## TGGT1_214080 Toxofilin, Toxoplasma gondii

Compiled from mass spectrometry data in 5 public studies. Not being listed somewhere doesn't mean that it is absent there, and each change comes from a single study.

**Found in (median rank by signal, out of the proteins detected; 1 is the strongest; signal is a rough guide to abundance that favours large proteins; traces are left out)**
• tachyzoites [rank 27 of 4400 (3 studies, 21 to 82)]
• cultured cells [rank 37 of 2600 (1 study)]

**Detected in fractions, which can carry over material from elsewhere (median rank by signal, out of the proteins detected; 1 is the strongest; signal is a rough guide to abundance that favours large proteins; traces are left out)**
• tachyzoites, vesicle-depleted supernatant [rank 26 of 510 (1 study)]
• tachyzoites, secreted proteins [rank 35 of 610 (1 study)]